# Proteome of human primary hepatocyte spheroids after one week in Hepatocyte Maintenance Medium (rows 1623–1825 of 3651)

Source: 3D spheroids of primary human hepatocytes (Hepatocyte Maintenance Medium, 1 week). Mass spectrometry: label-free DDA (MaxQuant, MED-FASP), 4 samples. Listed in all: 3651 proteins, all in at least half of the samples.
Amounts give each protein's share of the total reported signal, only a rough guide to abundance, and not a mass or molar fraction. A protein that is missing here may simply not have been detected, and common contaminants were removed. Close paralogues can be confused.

rank	symbol	protein_id	name	share (ppm)	seen_in
1623	CARS2	Q9HA77	Probable cysteine--tRNA ligase, mitochondrial	28	4/4
1624	SNRPB/SNRPN	P14678	Small nuclear ribonucleoprotein-associated proteins B and B'	28	4/4
1625	RDH14	Q9HBH5	Retinol dehydrogenase 14	28	4/4
1626	DNAJC3	Q13217	DnaJ homolog subfamily C member 3	28	4/4
1627	ALCAM	Q13740	CD166 antigen	28	3/4
1628	GNPAT	O15228	Dihydroxyacetone phosphate acyltransferase	28	3/4
1629	MTCH1	Q9NZJ7	Mitochondrial carrier homolog 1	28	4/4
1630	ARHGAP1	Q07960	Rho GTPase-activating protein 1	28	3/4
1631	MCTS1/MCTS2	Q9ULC4	Malignant T-cell-amplified sequence 1	28	4/4
1632	TAT	P17735	Tyrosine aminotransferase	28	4/4
1633	CTSL	P07711	Procathepsin L	28	3/4
1634	ABCF1	Q8NE71	ATP-binding cassette sub-family F member 1	27	4/4
1635	SEPTIN11	Q9NVA2	Septin-11	27	3/4
1636	ATP6V1C1	P21283	V-type proton ATPase subunit C 1	27	3/4
1637	RBP5	P82980	Retinol-binding protein 5	27	4/4
1638	TMEM126A	Q9H061	Transmembrane protein 126A	27	4/4
1639	TOM1	O60784	Target of Myb1 membrane trafficking protein	27	4/4
1640	KLC4	Q9NSK0	Kinesin light chain 4	27	4/4
1641	SLC16A1	P53985	Monocarboxylate transporter 1	27	4/4
1642	ABHD16A	O95870	Phosphatidylserine lipase ABHD16A	27	4/4
1643	MTX1	Q13505	Metaxin-1	27	4/4
1644	TPMT	P51580	Thiopurine S-methyltransferase	27	4/4
1645	SRP14	P37108	Signal recognition particle 14 kDa protein	27	4/4
1646	EIF3I	Q13347	Eukaryotic translation initiation factor 3 subunit I	27	4/4
1647	NPEPPS	P55786	Puromycin-sensitive aminopeptidase	27	4/4
1648	ARL8A	Q96BM9	ADP-ribosylation factor-like protein 8A	27	4/4
1649	TJP1	Q07157	Tight junction protein 1	27	4/4
1650	PACSIN2	Q9UNF0	Protein kinase C and casein kinase substrate in neurons protein 2	27	4/4
1651	TMEM109	Q9BVC6	Voltage-gated monoatomic cation channel TMEM109	27	4/4
1652	AGK	Q53H12	Acylglycerol kinase, mitochondrial	27	4/4
1653	PTGES2	Q9H7Z7	Prostaglandin E synthase 2	27	4/4
1654	UBA6	A0AVT1	Ubiquitin-like modifier-activating enzyme 6	27	4/4
1655	ARSD	P51689	Arylsulfatase D	27	4/4
1656	LDHB	P07195	L-lactate dehydrogenase B chain	27	3/4
1657	CLUH	O75153	Clustered mitochondria protein homolog	27	4/4
1658	SLC16A2	P36021	Monocarboxylate transporter 8	26	4/4
1659	ARPC3	O15145	Actin-related protein 2/3 complex subunit 3	26	4/4
1660	CLMN	Q96JQ2	Calmin	26	4/4
1661	HNF4A	P41235	Hepatocyte nuclear factor 4-alpha	26	3/4
1662	RALB	P11234	Ras-related protein Ral-B	26	3/4
1663	EXOC3L4	Q17RC7	Exocyst complex component 3-like protein 4	26	4/4
1664	PSMB8	P28062	Proteasome subunit beta type-8	26	4/4
1665	PHYKPL	Q8IUZ5	5-phosphohydroxy-L-lysine phospho-lyase	26	4/4
1666	OTULIN	Q96BN8	Ubiquitin thioesterase otulin	26	4/4
1667	PAIP1	Q9H074	Polyadenylate-binding protein-interacting protein 1	26	4/4
1668	DDX6	P26196	Probable ATP-dependent RNA helicase DDX6	26	4/4
1669	TNPO1	Q92973	Transportin-1	26	4/4
1670	IER3IP1	Q9Y5U9	Immediate early response 3-interacting protein 1	26	3/4
1671	NDUFB4	O95168	NADH dehydrogenase [ubiquinone] 1 beta subcomplex subunit 4	26	4/4
1672	MRPS6	P82932	Small ribosomal subunit protein bS6m	26	4/4
1673	UGT2A3	Q6UWM9	UDP-glucuronosyltransferase 2A3	26	4/4
1674	PDXP	Q96GD0	Chronophin	26	4/4
1675	ATAD1	Q8NBU5	Outer mitochondrial transmembrane helix translocase	26	4/4
1676	ILF2	Q12905	Interleukin enhancer-binding factor 2	26	3/4
1677	TSN	Q15631	Translin	26	4/4
1678	XYLB	O75191	Xylulose kinase	26	4/4
1679	OXSR1	O95747	Serine/threonine-protein kinase OSR1	26	3/4
1680	TMEM14C	Q9P0S9	Transmembrane protein 14C	26	4/4
1681	NAP1L1	P55209	Nucleosome assembly protein 1-like 1	26	4/4
1682	MICOS13	Q5XKP0	MICOS complex subunit MIC13	26	4/4
1683	SDC1	P18827	Syndecan-1	26	4/4
1684	HTRA1	Q92743	Serine protease HTRA1	26	4/4
1685	TPD52	P55327	Tumor protein D52	26	3/4
1686	ARSA	P15289	Arylsulfatase A	26	4/4
1687	PEX19	P40855	Peroxisomal biogenesis factor 19	25	4/4
1688	FUBP3	Q96I24	Far upstream element-binding protein 3	25	4/4
1689	DYNC1I2	Q13409	Cytoplasmic dynein 1 intermediate chain 2	25	4/4
1690	L2HGDH	Q9H9P8	L-2-hydroxyglutarate dehydrogenase, mitochondrial	25	4/4
1691	FUOM	A2VDF0	Fucose mutarotase	25	4/4
1692	ATL2	Q8NHH9	Atlastin-2	25	4/4
1693	KGD4	P82909	Alpha-ketoglutarate dehydrogenase component 4	25	3/4
1694	CYP20A1	Q6UW02	Cytochrome P450 20A1	25	4/4
1695	DHRS3	O75911	Short-chain dehydrogenase/reductase 3	25	3/4
1696	SERP1/SERP2	Q9Y6X1	Stress-associated endoplasmic reticulum protein 1	25	4/4
1697	IBA57	Q5T440	Iron-sulfur cluster assembly factor IBA57, mitochondrial	25	4/4
1698	SLC30A1	Q9Y6M5	Proton-coupled zinc antiporter SLC30A1	25	4/4
1699	SNRNP200	O75643	U5 small nuclear ribonucleoprotein 200 kDa helicase	25	4/4
1700	LGALS3BP	Q08380	Galectin-3-binding protein	25	4/4
1701	CPNE1	Q99829	Copine-1	25	4/4
1702	MAN1A1	P33908	Mannosyl-oligosaccharide 1,2-alpha-mannosidase IA	25	3/4
1703	MGLL	Q99685	Monoglyceride lipase	25	4/4
1704	HNRNPUL1	Q9BUJ2	Heterogeneous nuclear ribonucleoprotein U-like protein 1	25	4/4
1705	GPX4	P36969	Phospholipid hydroperoxide glutathione peroxidase GPX4	25	3/4
1706	PEX11B	O96011	Peroxisomal membrane protein 11B	25	4/4
1707	RRAS2	P62070	Ras-related protein R-Ras2	25	4/4
1708	KDSR	Q06136	3-ketodihydrosphingosine reductase	25	4/4
1709	LANCL2	Q9NS86	LanC-like protein 2	25	4/4
1710	PEX14	O75381	Peroxisomal membrane protein PEX14	25	4/4
1711	CBR3	O75828	Carbonyl reductase [NADPH] 3	25	4/4
1712	MGAT1	P26572	Alpha-1,3-mannosyl-glycoprotein 2-beta-N-acetylglucosaminyltransferase	25	4/4
1713	SERPINB8	P50452	Serpin B8	24	4/4
1714	SNRPD2	P62316	Small nuclear ribonucleoprotein Sm D2	24	4/4
1715	SEC11C	Q9BY50	Signal peptidase complex catalytic subunit SEC11C	24	4/4
1716	CIAO1	O76071	Probable cytosolic iron-sulfur protein assembly protein CIAO1	24	4/4
1717	SSR3	Q9UNL2	Translocon-associated protein subunit gamma	24	4/4
1718	CNPY3	Q9BT09	Protein canopy homolog 3	24	3/4
1719	CYP7B1	O75881	Cytochrome P450 7B1	24	4/4
1720	MYO6	Q9UM54	Unconventional myosin-VI	24	3/4
1721	TBC1D24	Q9ULP9	TBC1 domain family member 24	24	4/4
1722	COPZ1	P61923	Coatomer subunit zeta-1	24	4/4
1723	NDUFS6	O75380	NADH dehydrogenase [ubiquinone] iron-sulfur protein 6, mitochondrial	24	3/4
1724	NEDD8/MDP1	Q15843	Ubiquitin-like protein NEDD8	24	4/4
1725	NMT1	P30419	Glycylpeptide N-tetradecanoyltransferase 1	24	4/4
1726	SUMF2	Q8NBJ7	Inactive C-alpha-formylglycine-generating enzyme 2	24	4/4
1727	RECQL	P46063	ATP-dependent DNA helicase Q1	24	4/4
1728	DOLPP1	Q86YN1	Dolichyldiphosphatase 1	24	4/4
1729	GK/GK3	P32189	Glycerol kinase	24	4/4
1730	OGFR	Q9NZT2	Opioid growth factor receptor	24	4/4
1731	BTF3	P20290	Transcription factor BTF3	24	4/4
1732	MRPS27	Q92552	Small ribosomal subunit protein mS27	23	4/4
1733	SLIRP	Q9GZT3	SRA stem-loop-interacting RNA-binding protein, mitochondrial	23	4/4
1734	SLC67A1	Q96BI1	Solute carrier family 67 member A1	23	4/4
1735	SFXN3	Q9BWM7	Sideroflexin-3	23	4/4
1736	SLC27A3	Q5K4L6	Long-chain fatty acid transport protein 3	23	4/4
1737	TBL2	Q9Y4P3	Transducin beta-like protein 2	23	4/4
1738	MAPK1	P28482	Mitogen-activated protein kinase 1	23	4/4
1739	DNAJC25	Q9H1X3	DnaJ homolog subfamily C member 25	23	4/4
1740	SLC19A3	Q9BZV2	Thiamine transporter 2	23	4/4
1741	ZC3HAV1	Q7Z2W4	Zinc finger CCCH-type antiviral protein 1	23	4/4
1742	TRMT112	Q9UI30	Multifunctional methyltransferase subunit TRM112-like protein	23	3/4
1743	SAFB	Q15424	Scaffold attachment factor B1	23	4/4
1744	ANP32B	Q92688	Acidic leucine-rich nuclear phosphoprotein 32 family member B	23	4/4
1745	MSH2	P43246	DNA mismatch repair protein Msh2	23	2/4
1746	ROCK2	O75116	Rho-associated protein kinase 2	23	3/4
1747	PDXDC1	Q6P996	Pyridoxal-dependent decarboxylase domain-containing protein 1	23	4/4
1748	NAGK	Q9UJ70	N-acetyl-D-glucosamine kinase	23	4/4
1749	ARL6IP5	O75915	PRA1 family protein 3	23	4/4
1750	TIPRL	O75663	TIP41-like protein	23	3/4
1751	BANF1	O75531	Barrier-to-autointegration factor	23	4/4
1752	TOMM5	Q8N4H5	Mitochondrial import receptor subunit TOM5 homolog	23	4/4
1753	SEC14L3	Q9UDX4	SEC14-like protein 3	23	3/4
1754	AS3MT	Q9HBK9	Arsenite methyltransferase	23	3/4
1755	SLCO1B3	Q9NPD5	Solute carrier organic anion transporter family member 1B3	23	4/4
1756	SYPL1	Q16563	Synaptophysin-like protein 1	23	4/4
1757	RAP2C	Q9Y3L5	Ras-related protein Rap-2c	23	4/4
1758	DCTN1	Q14203	Dynactin subunit 1	23	4/4
1759	ATP6V0C	P27449	V-type proton ATPase 16 kDa proteolipid subunit c	23	3/4
1760	COL1A2	P08123	Collagen alpha-2(I) chain	23	4/4
1761	NDUFS4	O43181	NADH dehydrogenase [ubiquinone] iron-sulfur protein 4, mitochondrial	23	2/4
1762	FKBP11	Q9NYL4	Peptidyl-prolyl cis-trans isomerase FKBP11	23	4/4
1763	PPP1R7	Q15435	Protein phosphatase 1 regulatory subunit 7	23	4/4
1764	SQLE	Q14534	Squalene monooxygenase	23	3/4
1765	DNAJB1	P25685	DnaJ homolog subfamily B member 1	23	4/4
1766	MAPRE2	Q15555	Microtubule-associated protein RP/EB family member 2	23	3/4
1767	ACP2	P11117	Lysosomal acid phosphatase	22	4/4
1768	KYAT3	Q6YP21	Kynurenine--oxoglutarate transaminase 3	22	4/4
1769	ARPC5	O15511	Actin-related protein 2/3 complex subunit 5	22	4/4
1770	MESD	Q14696	LRP chaperone MESD	22	4/4
1771	KCMF1	Q9P0J7	E3 ubiquitin-protein ligase KCMF1	22	4/4
1772	SERPINH1	P50454	Serpin H1	22	3/4
1773	SEPHS2	Q99611	Selenide, water dikinase 2	22	4/4
1774	TFRC	P02786	Transferrin receptor protein 1	22	4/4
1775	IGFALS	P35858	Insulin-like growth factor-binding protein complex acid labile subunit	22	4/4
1776	DGAT1	O75907	Diacylglycerol O-acyltransferase 1	22	4/4
1777	ATPAF1	Q5TC12	ATP synthase mitochondrial F1 complex assembly factor 1	22	4/4
1778	SRSF7	Q16629	Serine/arginine-rich splicing factor 7	22	4/4
1779	RBBP9	O75884	Serine hydrolase RBBP9	22	4/4
1780	MMS19	Q96T76	MMS19 nucleotide excision repair protein homolog	22	4/4
1781	COA6	Q5JTJ3	Cytochrome c oxidase assembly factor 6 homolog	22	4/4
1782	EGFR	P00533	Epidermal growth factor receptor	22	4/4
1783	ACACA	Q13085	Acetyl-CoA carboxylase 1	22	4/4
1784	SIRT3	Q9NTG7	NAD-dependent protein deacetylase sirtuin-3, mitochondrial	22	4/4
1785	PVR	P15151	Poliovirus receptor	22	4/4
1786	FADS2	O95864	Acyl-CoA 6-desaturase	22	4/4
1787	UNC45A	Q9H3U1	Protein unc-45 homolog A	22	4/4
1788	EIF2B3	Q9NR50	Translation initiation factor eIF2B subunit gamma	22	4/4
1789	GALK2	Q01415	N-acetylgalactosamine kinase	22	3/4
1790	RBM14	Q96PK6	RNA-binding protein 14	21	4/4
1791	SAT2	Q96F10	Thialysine N-epsilon-acetyltransferase	21	4/4
1792	AGFG1	P52594	Arf-GAP domain and FG repeat-containing protein 1	21	3/4
1793	TMEM258	P61165	Dolichyl-diphosphooligosaccharide--protein glycosyltransferase subunit TMEM258	21	4/4
1794	SERPINA6	P08185	Corticosteroid-binding globulin	21	4/4
1795	RETREG3	Q86VR2	Reticulophagy regulator 3	21	4/4
1796	NT5DC1	Q5TFE4	5'-nucleotidase domain-containing protein 1	21	4/4
1797	GALNT2	Q10471	Polypeptide N-acetylgalactosaminyltransferase 2	21	4/4
1798	IGF2R	P11717	Cation-independent mannose-6-phosphate receptor	21	4/4
1799	LIMS1	P48059	LIM and senescent cell antigen-like-containing domain protein 1	21	4/4
1800	SARNP	P82979	SAP domain-containing ribonucleoprotein	21	4/4
1801	SLPI	P03973	Antileukoproteinase	21	3/4
1802	SF3B3	Q15393	Splicing factor 3B subunit 3	21	4/4
1803	LNPK	Q9C0E8	Endoplasmic reticulum junction formation protein lunapark	21	3/4
1804	ABCB1	P08183	ATP-dependent translocase ABCB1	21	4/4
1805	GORASP2	Q9H8Y8	Golgi reassembly-stacking protein 2	21	3/4
1806	USP15	Q9Y4E8	Ubiquitin carboxyl-terminal hydrolase 15	21	4/4
1807	F11R	Q9Y624	Junctional adhesion molecule A	21	3/4
1808	RHOT2	Q8IXI1	Mitochondrial Rho GTPase 2	21	4/4
1809	SYNGR2	O43760	Synaptogyrin-2	21	4/4
1810	KPNA3	O00505	Importin subunit alpha-4	21	4/4
1811	SRRM2	Q9UQ35	Serine/arginine repetitive matrix protein 2	21	4/4
1812	RBM39	Q14498	RNA-binding protein 39	21	4/4
1813	TFR2	Q9UP52	Transferrin receptor protein 2	21	4/4
1814	SEC23IP	Q9Y6Y8	SEC23-interacting protein	21	4/4
1815	ACBD4	Q8NC06	Acyl-CoA-binding domain-containing protein 4	21	4/4
1816	MAN2A1	Q16706	Alpha-mannosidase 2	20	4/4
1817	SNX1	Q13596	Sorting nexin-1	20	4/4
1818	USP47	Q96K76	Ubiquitin carboxyl-terminal hydrolase 47	20	4/4
1819	CLDN1	O95832	Claudin-1	20	4/4
1820	PPP2R2A	P63151	Serine/threonine-protein phosphatase 2A 55 kDa regulatory subunit B alpha isoform	20	4/4
1821	TXLNA	P40222	Alpha-taxilin	20	3/4
1822	AIG1	Q9NVV5	Androgen-induced gene 1 protein	20	4/4
1823	DPP9	Q86TI2	Dipeptidyl peptidase 9	20	4/4
1824	KIF5B	P33176	Kinesin-1 heavy chain	20	4/4
1825	SCYL1	Q96KG9	N-terminal kinase-like protein	20	4/4